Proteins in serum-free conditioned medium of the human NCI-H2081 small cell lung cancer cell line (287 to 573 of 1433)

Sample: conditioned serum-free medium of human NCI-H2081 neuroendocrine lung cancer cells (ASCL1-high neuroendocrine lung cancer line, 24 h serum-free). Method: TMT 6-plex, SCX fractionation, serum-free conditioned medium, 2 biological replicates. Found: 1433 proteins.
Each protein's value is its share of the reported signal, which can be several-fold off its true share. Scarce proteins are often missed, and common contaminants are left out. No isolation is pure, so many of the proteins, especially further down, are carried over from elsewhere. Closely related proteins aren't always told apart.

rank	symbol	protein_id	protein_name	amount (ppm)	annotated_in
287	RPL5	P46777	Large ribosomal subunit protein uL18	930	cytoplasm and nucleus
288	SERBP1	Q8NC51	SERPINE1 mRNA-binding protein 1	930	cytoplasm and nucleus
289	CD2AP	Q9Y5K6	CD2-associated protein	930	cytoplasm and cytoskeleton
290	ATP6V1A	P38606	V-type proton ATPase catalytic subunit A	930	cytoplasm and cytosol
291	HSPB1	P04792	Heat shock protein beta-1	930	cytoplasm and nucleus
292	BCAM	P50895	Basal cell adhesion molecule	930	cell membrane
293	TSNAX	Q99598	Translin-associated protein X	930	cytoplasm and perinuclear region
294	EIF5A	P63241	Eukaryotic translation initiation factor 5A-1	930	cytoplasm and nucleus
295	LAMC1	P11047	Laminin subunit gamma-1	920	secreted and extracellular space
296	TPM1	P09493	Tropomyosin alpha-1 chain	920	cytoplasm and cytoskeleton
297	SLC39A10	Q9ULF5	Zinc transporter ZIP10	920	cell membrane and apical cell membrane
298	NPEPPS	P55786	Puromycin-sensitive aminopeptidase	910	cytoplasm and cytosol
299	PXDN	Q92626	Peroxidasin homolog	910	secreted and extracellular space
300	IGF2R	P11717	Cation-independent mannose-6-phosphate receptor	900	Golgi and endosome membrane
301	TUBB2A	Q13885	Tubulin beta-2A chain	890	cytoplasm and cytoskeleton
302	DCTN2	Q13561	Dynactin subunit 2	890	cytoplasm and cytoskeleton
303	SORD	Q00796	Sorbitol dehydrogenase	890	mitochondrion and cell projection
304	DDX17	Q92841	Probable ATP-dependent RNA helicase DDX17	880	nucleus and nucleolus
305	SSRP1	Q08945	FACT complex subunit SSRP1	880	nucleus and nucleolus
306	CMBL	Q96DG6	Carboxymethylenebutenolidase homolog	880	cytoplasm and cytosol
307	CANT1	Q8WVQ1	Soluble calcium-activated nucleotidase 1	880	endoplasmic reticulum and Golgi
308	EIF2A	Q9BY44	Eukaryotic translation initiation factor 2A	880	
309	LPHN3	IPI:IPI00162547.4	latrophilin 3 precursor	880	
310	GNAS	IPI:IPI00095891.2	Guanine nucleotide-binding protein G(s) subunit alpha isoforms XLas	870	
311	TARS	IPI:IPI00329633.5	Threonyl-tRNA synthetase, cytoplasmic	870	
312	RPS25	P62851	Small ribosomal subunit protein eS25	870	cytoplasm
313	NOV	IPI:IPI00011140.3	Protein NOV homolog	870	
314	RPSA	P08865	Small ribosomal subunit protein uS2	860	cell membrane and cytoplasm
315	PCBP2	Q15366	Poly(rC)-binding protein 2	860	nucleus and cytoplasm
316	GNB2	P62879	Guanine nucleotide-binding protein G(I)/G(S)/G(T) subunit beta-2	860	cytoplasm and perinuclear region
317	NEGR1	Q7Z3B1	Neuronal growth regulator 1	860	cell membrane
318	YARS	IPI:IPI00007074.5	Tyrosyl-tRNA synthetase, cytoplasmic	850	
319	ST13	P50502	Hsc70-interacting protein	850	cytoplasm
320	DEK	P35659	Protein DEK	850	nucleus
321	SPOCK2	Q92563	Testican-2	840	secreted and extracellular space
322	RPL23A	P62750	Large ribosomal subunit protein uL23	840	cytoplasm and nucleus
323	DSTN	P60981	Destrin	840	
324	NEO1	Q92859	Neogenin	840	cell membrane
325	CUTA	O60888	Protein CutA	840	
326	MARCKSL1	P49006	MARCKS-related protein	830	cytoplasm and cytoskeleton
327	SEZ6	Q53EL9	Seizure protein 6 homolog	830	cell membrane
328	HNRNPU	Q00839	Heterogeneous nuclear ribonucleoprotein U	830	nucleus and chromosome
329	PCMT1	P22061	Protein-L-isoaspartate(D-aspartate) O-methyltransferase	830	cytoplasm and cytosol
330	GSN	P06396	Gelsolin	830	cytoplasm and cytoskeleton
331	ACTR1A	P61163	Alpha-centractin	830	cytoplasm and cytoskeleton
332	RPL3	P39023	Large ribosomal subunit protein uL3	820	nucleus and nucleolus
333	TUBB3	Q13509	Tubulin beta-3 chain	820	cytoplasm and cytoskeleton
334	NSFL1C	Q9UNZ2	NSFL1 cofactor p47	820	nucleus and Golgi
335	SF3A3	Q12874	Splicing factor 3A subunit 3	810	nucleus
336	RPS3	P23396	Small ribosomal subunit protein uS3	810	cytoplasm and nucleus
337	PPP3CA	Q08209	Protein phosphatase 3 catalytic subunit alpha	810	cytoplasm and cell membrane
338	UBE2N	P61088	Ubiquitin-conjugating enzyme E2 N	810	nucleus and cytoplasm
339	PACSIN2	Q9UNF0	Protein kinase C and casein kinase substrate in neurons protein 2	810	cytoplasm and cytoskeleton
340	RPS7	P62081	Small ribosomal subunit protein eS7	810	cytoplasm and cytoskeleton
341	HSPA13	P48723	Heat shock 70 kDa protein 13	810	microsome and endoplasmic reticulum
342	CTPS	IPI:IPI00290142.5	CTP synthase 1	810	
343	PAICS	P22234	Bifunctional phosphoribosylaminoimidazole carboxylase/phosphoribosylaminoimidazole succinocarboxamide synthetase	810	
344	RPS10	P46783	Small ribosomal subunit protein eS10	800	cytoplasm and nucleus
345	HEXA	P06865	Beta-hexosaminidase subunit alpha	800	lysosome
346	PAFAH1B1	P43034	Platelet-activating factor acetylhydrolase IB subunit beta	800	cytoplasm and cytoskeleton
347	APLP2	Q06481	Amyloid beta precursor like protein 2	800	cell membrane and nucleus
348	HSPG2	P98160	Basement membrane-specific heparan sulfate proteoglycan core protein	800	secreted and extracellular space
349	PDIA6	Q15084	Protein disulfide-isomerase A6	790	endoplasmic reticulum and cell membrane
350	CPD	O75976	Carboxypeptidase D	790	cell membrane
351	CCDC124	Q96CT7	Coiled-coil domain-containing protein 124	790	cytoplasm and cytoskeleton
352	NTS	P30990	Neurotensin/neuromedin N	790	secreted and cytoplasmic vesicle
353	ARPC1A	Q92747	Actin-related protein 2/3 complex subunit 1A	790	cytoplasm and cytoskeleton
354	CANX	P27824	Calnexin	790	endoplasmic reticulum and mitochondrion
355	RPS12	P25398	Small ribosomal subunit protein eS12	790	cytoplasm and nucleus
356	IPI:IPI00033025.8	IPI:IPI00033025.8	Septin-7	780	
357	PTGFRN	Q9P2B2	Prostaglandin F2 receptor negative regulator	780	endoplasmic reticulum and Golgi
358	CTSL2	IPI:IPI00000013.1	Cathepsin L2	780	
359	RAB7A	P51149	Ras-related protein Rab-7a	780	cytoplasmic vesicle and phagosome membrane
360	API5	Q9BZZ5	Apoptosis inhibitor 5	780	nucleus and cytoplasm
361	EIF3B	P55884	Eukaryotic translation initiation factor 3 subunit B	780	cytoplasm and stress granule
362	UBE2V2	Q15819	Ubiquitin-conjugating enzyme E2 variant 2	780	
363	SF3A1	Q15459	Splicing factor 3A subunit 1	780	nucleus
364	PSMA1	P25786	Proteasome subunit alpha type-1	770	cytoplasm and nucleus
365	GAA	P10253	Lysosomal alpha-glucosidase	770	lysosome
366	HLA-A	P04439	HLA class I histocompatibility antigen, A alpha chain	770	cell membrane and endoplasmic reticulum
367	HSPA9	P38646	Stress-70 protein, mitochondrial	770	mitochondrion and nucleus
368	RUVBL2	Q9Y230	RuvB-like 2	770	nucleus and nucleoplasm
369	KHDRBS1	Q07666	KH domain-containing, RNA-binding, signal transduction-associated protein 1	760	nucleus and cytoplasm
370	PRKCSH	P14314	Glucosidase 2 subunit beta	760	endoplasmic reticulum
371	DDC	P20711	Aromatic-L-amino-acid decarboxylase	760	
372	PSMC1	P62191	26S proteasome regulatory subunit 4	750	cytoplasm and nucleus
373	CADM1	Q9BY67	Cell adhesion molecule 1	750	cell membrane and synapse
374	PRDX6	P30041	Peroxiredoxin-6	750	cytoplasm and lysosome
375	GMFB	P60983	Glia maturation factor beta	740	
376	LAMP2	P13473	Lysosome-associated membrane glycoprotein 2	740	lysosome and endosome membrane
377	SMARCC2	Q8TAQ2	SWI/SNF complex subunit SMARCC2	740	nucleus
378	SNRNP70	P08621	U1 small nuclear ribonucleoprotein 70 kDa	740	nucleus and nucleoplasm
379	APLP1	P51693	Amyloid beta precursor like protein 1	740	cell membrane and cytoplasm
380	ACTR3	P61158	Actin-related protein 3	740	cytoplasm and cytoskeleton
381	MARCKS	P29966	Myristoylated alanine-rich C-kinase substrate	740	cell membrane and cytoplasm
382	NP	IPI:IPI00017672.4	cDNA FLJ25678 fis, clone TST04067, highly similar to PURINE NUCLEOSIDE PHOSPHORYLASE	730	
383	CAPRIN1	Q14444	Caprin-1	730	cytoplasm and cytoplasmic ribonucleoprotein granule
384	GANAB	Q14697	Neutral alpha-glucosidase AB	730	endoplasmic reticulum and Golgi
385	LMNB1	P20700	Lamin-B1	730	nucleus
386	HIST1H2BL	IPI:IPI00018534.4	Histone H2B type 1-L	730	
387	GABARAPL2	P60520	Gamma-aminobutyric acid receptor-associated protein-like 2	720	cytoplasmic vesicle and autophagosome
388	PGD	P52209	6-phosphogluconate dehydrogenase, decarboxylating	720	cytoplasm
389	EIF4A2	Q14240	Eukaryotic initiation factor 4A-II	720	
390	TXNDC5	Q8NBS9	Thioredoxin domain-containing protein 5	720	endoplasmic reticulum
391	NAMPT	P43490	Nicotinamide phosphoribosyltransferase	720	nucleus and cytoplasm
392	PSMD11	O00231	26S proteasome non-ATPase regulatory subunit 11	720	nucleus and cytoplasm
393	CSRP1	P21291	Cysteine and glycine-rich protein 1	710	nucleus
394	RPL4	P36578	Large ribosomal subunit protein uL4	710	cytoplasm
395	TBL1XR1	Q9BZK7	F-box-like/WD repeat-containing protein TBL1XR1	710	nucleus
396	EIF3J	O75822	Eukaryotic translation initiation factor 3 subunit J	700	cytoplasm
397	TROVE2	IPI:IPI00019450.2	60 kDa SS-A/Ro ribonucleoprotein	700	
398	GARS	IPI:IPI00783097.3	Glycyl-tRNA synthetase	700	
399	CORO1A	P31146	Coronin-1A	700	cytoplasm and cytoskeleton
400	CDH1	P12830	Cadherin-1	700	cell junction and adherens junction
401	AARS	IPI:IPI00027442.4	Alanyl-tRNA synthetase, cytoplasmic	700	
402	GLUL	P15104	Glutamine synthetase	700	cytoplasm and cytosol
403	IPI:IPI00784614.1	IPI:IPI00784614.1	septin 9 isoform a	690	
404	BAT1	IPI:IPI00641829.5	Spliceosome RNA helicase BAT1	680	
405	ADAMTSL2	Q86TH1	ADAMTS-like protein 2	680	secreted
406	MCM6	Q14566	DNA replication licensing factor MCM6	680	nucleus and chromosome
407	EIF5B	O60841	Eukaryotic translation initiation factor 5B	680	cytoplasm
408	UBE2L3	P68036	Ubiquitin-conjugating enzyme E2 L3	680	nucleus and cytoplasm
409	GLO1	Q04760	Lactoylglutathione lyase	670	
410	MYL12B	O14950	Myosin regulatory light chain 12B	670	
411	TBCB	Q99426	Tubulin-folding cofactor B	670	cytoplasm and cytoskeleton
412	PTPRZ1	P23471	Receptor-type tyrosine-protein phosphatase zeta	670	cell membrane and secreted
413	OLA1	Q9NTK5	Obg-like ATPase 1	670	cytoplasm and nucleus
414	GSTO1	P78417	Glutathione S-transferase omega-1	670	cytoplasm and cytosol
415	PSMA4	P25789	Proteasome subunit alpha type-4	660	cytoplasm and nucleus
416	RPA1	P27694	Replication protein A 70 kDa DNA-binding subunit	660	nucleus and pml body
417	TXNRD1	Q16881	Thioredoxin reductase 1, cytoplasmic	660	cytoplasm and nucleus
418	ME1	P48163	NADP-dependent malic enzyme	660	cytoplasm
419	SEZ6L	Q9BYH1	Seizure 6-like protein	660	endoplasmic reticulum
420	HNRNPL	P14866	Heterogeneous nuclear ribonucleoprotein L	660	nucleus and nucleoplasm
421	BPNT1	O95861	3'(2'),5'-bisphosphate nucleotidase 1	660	
422	PLD3	Q8IV08	5'-3' exonuclease PLD3	660	endoplasmic reticulum and lysosome
423	SBDS	Q9Y3A5	Ribosome maturation protein SBDS	660	cytoplasm and nucleus
424	LDLR	P01130	Low-density lipoprotein receptor	660	cell membrane and membrane
425	PRKAR1A	P10644	cAMP-dependent protein kinase type I-alpha regulatory subunit	650	cell membrane
426	CAND1	Q86VP6	Cullin-associated NEDD8-dissociated protein 1	650	cytoplasm and nucleus
427	UBE2I	P63279	SUMO-conjugating enzyme UBC9	650	nucleus and cytoplasm
428	RAD23A	P54725	UV excision repair protein RAD23 homolog A	640	nucleus
429	RAB1A	P62820	Ras-related protein Rab-1A	640	Golgi and endoplasmic reticulum
430	CA8	P35219	Carbonic anhydrase-related protein	640	
431	SF3A2	Q15428	Splicing factor 3A subunit 2	640	nucleus
432	DNASE2	O00115	Deoxyribonuclease-2-alpha	640	lysosome
433	TRIM28	Q13263	Transcription intermediary factor 1-beta	640	nucleus
434	EEF1D	P29692	Elongation factor 1-delta	640	nucleus
435	PRPF19	Q9UMS4	Pre-mRNA-processing factor 19	640	nucleus and nucleoplasm
436	THOP1	P52888	Thimet oligopeptidase	640	cytoplasm
437	DNAJC8	O75937	DnaJ homolog subfamily C member 8	640	nucleus
438	NOLC1	Q14978	Nucleolar and coiled-body phosphoprotein 1	630	nucleus and nucleolus
439	PGAM2	P15259	Phosphoglycerate mutase 2	630	
440	GNS	P15586	N-acetylglucosamine-6-sulfatase	630	lysosome
441	USP14	P54578	Ubiquitin carboxyl-terminal hydrolase 14	630	cytoplasm and cell membrane
442	MCAM	P43121	Cell surface glycoprotein MUC18	630	membrane
443	HARS	IPI:IPI00021808.3	Histidyl-tRNA synthetase, cytoplasmic	620	
444	PODXL2	Q9NZ53	Podocalyxin-like protein 2	620	membrane
445	ACYP1	P07311	Acylphosphatase-1	620	
446	HMGB3	O15347	High mobility group protein B3	620	nucleus and chromosome
447	PLS3	P13797	Plastin-3	620	cytoplasm
448	CAPZB	P47756	F-actin-capping protein subunit beta	620	cytoplasm and cytoskeleton
449	KARS	IPI:IPI00014238.2	Lysyl-tRNA synthetase	610	
450	CBX5	P45973	Chromobox protein homolog 5	610	nucleus and chromosome
451	SF3B3	Q15393	Splicing factor 3B subunit 3	610	nucleus
452	SNRPD2	P62316	Small nuclear ribonucleoprotein Sm D2	610	cytoplasm and cytosol
453	SLC3A2	P08195	Amino acid transporter heavy chain SLC3A2	610	apical cell membrane and cell membrane
454	ESD	P10768	S-formylglutathione hydrolase	610	cytoplasm and cytoplasmic vesicle
455	MTAP	Q13126	S-methyl-5'-thioadenosine phosphorylase	610	cytoplasm and nucleus
456	OXCT1	P55809	Succinyl-CoA:3-ketoacid coenzyme A transferase 1, mitochondrial	600	mitochondrion
457	ENAH	Q8N8S7	Protein enabled homolog	600	cytoplasm and cytoskeleton
458	RAP1B	P61224	Ras-related protein Rap-1b	600	cell membrane and cytoplasm
459	TPT1	P13693	Translationally-controlled tumor protein	600	cytoplasm
460	HAGH	Q16775	Hydroxyacylglutathione hydrolase, mitochondrial	600	mitochondrion and cytoplasm
461	PDAP1	Q13442	28 kDa heat- and acid-stable phosphoprotein	600	
462	NUCB1	Q02818	Nucleobindin-1	600	Golgi and cytoplasm
463	CLIC1	O00299	Chloride intracellular channel protein 1	590	nucleus and cytoplasm
464	F11R	Q9Y624	Junctional adhesion molecule A	590	cell junction and tight junction
465	GSR	P00390	Glutathione reductase, mitochondrial	590	mitochondrion and cytoplasm
466	LAMP1	P11279	Lysosome-associated membrane glycoprotein 1	590	lysosome and endosome membrane
467	H1FX	IPI:IPI00021924.1	Histone H1x	590	
468	C8orf62	IPI:IPI00001734.3	Phosphoserine aminotransferase	590	
469	PPP5C	P53041	Serine/threonine-protein phosphatase 5	590	nucleus and cytoplasm
470	CNBP	P62633	CCHC-type zinc finger nucleic acid binding protein	580	nucleus and cytoplasm
471	LUC7L2	Q9Y383	Putative RNA-binding protein Luc7-like 2	580	nucleus and nucleoplasm
472	ARCN1	P48444	Coatomer subunit delta	580	cytoplasm and Golgi
473	ALDOC	P09972	Fructose-bisphosphate aldolase C	580	
474	RPL37P23	IPI:IPI00024128.1	similar to ribosomal protein L37	580	
475	COL6A1	P12109	Collagen alpha-1(VI) chain	580	secreted and extracellular space
476	PPP2CA	P67775	Serine/threonine-protein phosphatase 2A catalytic subunit alpha isoform	580	cytoplasm and nucleus
477	YWHAB	P31946	14-3-3 protein beta/alpha	570	cytoplasm and melanosome
478	FBLN1	P23142	Fibulin-1	570	secreted and extracellular space
479	CTSB	P07858	Cathepsin B	570	lysosome and melanosome
480	KLC1	Q07866	Kinesin light chain 1	570	cell projection and growth cone
481	UBE2K	P61086	Ubiquitin-conjugating enzyme E2 K	570	cytoplasm
482	LCP1	P13796	Plastin-2	570	cytoplasm and cytoskeleton
483	IMPA1	P29218	Inositol monophosphatase 1	570	cytoplasm
484	AEBP1	Q8IUX7	Adipocyte enhancer-binding protein 1	570	secreted and cytoplasm
485	IPI:IPI00019376.7	IPI:IPI00019376.7	cDNA FLJ53374, highly similar to Septin-11	570	
486	RUVBL1	Q9Y265	RuvB-like 1	570	nucleus and nucleoplasm
487	C1orf58	IPI:IPI00065500.3	BRO1 domain-containing protein BROX	570	
488	DBN1	Q16643	Drebrin	560	cytoplasm and cell projection
489	COL4A2	P08572	Collagen alpha-2(IV) chain	560	secreted and extracellular space
490	RPL17	P18621	Large ribosomal subunit protein uL22	560	cytoplasm
491	DCLK1	O15075	Serine/threonine-protein kinase DCLK1	560	
492	EDF1	O60869	Endothelial differentiation-related factor 1	560	cytoplasm and nucleus
493	SFRS7	IPI:IPI00003377.1	Splicing factor, arginine/serine-rich 7	560	
494	SDF4	Q9BRK5	45 kDa calcium-binding protein	560	Golgi and cytoplasm
495	RPLP2	P05387	Large ribosomal subunit protein P2	560	
496	OTUB1	Q96FW1	Ubiquitin thioesterase OTUB1	550	cytoplasm
497	GGCT	O75223	Gamma-glutamylcyclotransferase	550	
498	RPL8	P62917	Large ribosomal subunit protein uL2	550	cytoplasm
499	PSMC2	P35998	26S proteasome regulatory subunit 7	550	cytoplasm
500	HPRT1	P00492	Hypoxanthine-guanine phosphoribosyltransferase	550	cytoplasm
501	INADL	IPI:IPI00170791.8	InaD-like protein	550	
502	RPS28	P62857	Small ribosomal subunit protein eS28	550	cytoplasm and cytosol
503	GLA	P06280	Alpha-galactosidase A	540	lysosome
504	FAM3C	Q92520	Protein FAM3C	540	secreted and cytoplasmic vesicle
505	PTMA	P06454	Prothymosin alpha	540	nucleus
506	RPS21	P63220	Small ribosomal subunit protein eS21	540	cytoplasm and cytosol
507	RPS6	P62753	Small ribosomal subunit protein eS6	540	cytoplasm and nucleus
508	LGMN	Q99538	Legumain	540	lysosome
509	HMGA1	P17096	High mobility group protein HMG-I/HMG-Y	540	nucleus and chromosome
510	CS	O75390	Citrate synthase, mitochondrial	540	mitochondrion
511	SORT1	Q99523	Sortilin	540	Golgi and endosome membrane
512	PSMA5	P28066	Proteasome subunit alpha type-5	540	cytoplasm and nucleus
513	BLMH	Q13867	Bleomycin hydrolase	540	cytoplasm and cytoplasmic granule
514	CTSC	P53634	Dipeptidyl peptidase 1	530	lysosome
515	PSMB6	P28072	Proteasome subunit beta type-6	530	cytoplasm and nucleus
516	PPME1	Q9Y570	Protein phosphatase methylesterase 1	530	
517	TPP1	O14773	Tripeptidyl-peptidase 1	530	lysosome and melanosome
518	NUDT5	Q9UKK9	ADP-sugar pyrophosphatase	530	nucleus
519	U2AF2	P26368	Splicing factor U2AF 65 kDa subunit	530	nucleus
520	TPD52	P55327	Tumor protein D52	530	
521	ENOPH1	Q9UHY7	Enolase-phosphatase E1	530	cytoplasm and nucleus
522	PSME1	Q06323	Proteasome activator complex subunit 1	520	
523	DUT	P33316	Deoxyuridine 5'-triphosphate nucleotidohydrolase, mitochondrial	520	nucleus and mitochondrion
524	QPCT	Q16769	Glutaminyl-peptide cyclotransferase	520	secreted
525	ADAM10	O14672	Disintegrin and metalloproteinase domain-containing protein 10	520	cell membrane and Golgi
526	SFRS3	IPI:IPI00010204.1	Splicing factor, arginine/serine-rich 3	520	
527	AHSA1	O95433	Activator of 90 kDa heat shock protein ATPase homolog 1	520	cytoplasm and cytosol
528	CD47	Q08722	Leukocyte surface antigen CD47	520	cell membrane
529	CBX1	P83916	Chromobox protein homolog 1	520	nucleus
530	RPL10A	P62906	Large ribosomal subunit protein uL1	520	cytoplasm
531	RPL14	P50914	Large ribosomal subunit protein eL14	520	cytoplasm
532	NMT1	P30419	Glycylpeptide N-tetradecanoyltransferase 1	520	cytoplasm and cytosol
533	KRT8	P05787	Keratin, type II cytoskeletal 8	520	cytoplasm and nucleus
534	PPIH	O43447	Peptidyl-prolyl cis-trans isomerase H	520	nucleus and cytoplasm
535	LTA4H	P09960	Leukotriene A-4 hydrolase	520	cytoplasm
536	RPL7	P18124	Large ribosomal subunit protein uL30	510	cytoplasm
537	ERP29	P30040	Endoplasmic reticulum resident protein 29	510	endoplasmic reticulum and melanosome
538	IRGQ	Q8WZA9	Immunity-related GTPase family Q protein	510	lysosome and cytoplasmic vesicle
539	CAPN2	P17655	Calpain-2 catalytic subunit	510	cytoplasm and cell membrane
540	THOC4	IPI:IPI00328840.9	THO complex 4	510	
541	CORO1B	Q9BR76	Coronin-1B	510	cytoplasm and cytoskeleton
542	ARPC3	O15145	Actin-related protein 2/3 complex subunit 3	510	cytoplasm and cytoskeleton
543	LRRC59	Q96AG4	Leucine-rich repeat-containing protein 59	510	microsome membrane and endoplasmic reticulum
544	C4orf48	IPI:IPI00374914.2	hypothetical protein LOC401115	510	
545	MAMDC2	Q7Z304	MAM domain-containing protein 2	510	secreted and extracellular space
546	FST	P19883	Follistatin	510	secreted and nucleus
547	RPL26L1	Q9UNX3	Ribosomal protein uL24-like	510	
548	SH3GL1	Q99961	Endophilin-A2	500	cytoplasm and early endosome membrane
549	AP2B1	P63010	AP-2 complex subunit beta	500	cell membrane and membrane
550	TMPO	IPI:IPI00030131.3	Lamina-associated polypeptide 2, isoforms beta/gamma	500	
551	CALU	O43852	Calumenin	500	endoplasmic reticulum and Golgi
552	ACTR2	P61160	Actin-related protein 2	500	cytoplasm and cytoskeleton
553	SNRPE	P62304	Small nuclear ribonucleoprotein E	500	cytoplasm and cytosol
554	EIF4H	Q15056	Eukaryotic translation initiation factor 4H	500	cytoplasm and perinuclear region
555	APOE	P02649	Apolipoprotein E	500	secreted and extracellular space
556	FKBP3	Q00688	Peptidyl-prolyl cis-trans isomerase FKBP3	490	nucleus
557	PAK2	Q13177	Serine/threonine-protein kinase PAK 2	490	cytoplasm and nucleus
558	PTMS	P20962	Parathymosin	490	
559	APEX1	P27695	DNA repair nuclease/redox regulator APEX1	490	nucleus and nucleolus
560	RAD23B	P54727	UV excision repair protein RAD23 homolog B	490	nucleus and cytoplasm
561	NPC2	P61916	NPC intracellular cholesterol transporter 2	490	secreted and endoplasmic reticulum
562	ATIC	P31939	Bifunctional purine biosynthesis protein ATIC	490	cytoplasm and cytosol
563	RPL12	P30050	Large ribosomal subunit protein uL11	490	cytoplasm
564	UBAP2L	Q14157	Ubiquitin-associated protein 2-like	490	nucleus and chromosome
565	DDT	P30046	D-dopachrome decarboxylase	490	cytoplasm
566	DSC2	Q02487	Desmocollin-2	480	cell membrane and cell junction
567	EIF4G1	Q04637	Eukaryotic translation initiation factor 4 gamma 1	480	cytoplasm and nucleus
568	IQGAP1	P46940	Ras GTPase-activating-like protein IQGAP1	480	cell membrane and nucleus
569	CDC37	Q16543	Hsp90 co-chaperone Cdc37	480	cytoplasm
570	PCNP	Q8WW12	PEST proteolytic signal-containing nuclear protein	480	nucleus
571	SMARCA4	P51532	SWI/SNF-related matrix-associated actin-dependent regulator of chromatin subfamily A member 4	480	nucleus
572	RPL13	P26373	Large ribosomal subunit protein eL13	480	cytoplasm
573	LFNG	Q8NES3	Beta-1,3-N-acetylglucosaminyltransferase lunatic fringe	480	Golgi